GEO09608p1 (ssp7), Drosophila melanogaster [Q8IR95]

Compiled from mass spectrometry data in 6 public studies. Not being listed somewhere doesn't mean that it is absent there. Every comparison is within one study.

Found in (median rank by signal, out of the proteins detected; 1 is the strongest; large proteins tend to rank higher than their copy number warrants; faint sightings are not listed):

* female reproductive tract; no. 290 of 1700 (1 study)
* male accessory gland; no. 900 of 1500 (1 study)
* head; no. 1900 of 4600 (2 studies, 970 to 2700)
* larva; no. 2100 of 5100 (2 studies, 1800 to 2400)
* prepupa; no. 3900 of 6900 (1 study)

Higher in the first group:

* salm knockdown vs wild type — indirect flight muscles of adult Drosophila melanogaster — 5.9x (n=2)

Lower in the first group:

* Lsp2 knockdown vs control — Drosophila melanogaster prepupae — 1.8x (n=6)

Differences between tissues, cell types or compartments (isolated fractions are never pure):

* jump muscle vs flight muscle — Drosophila melanogaster — 5x higher (n=2)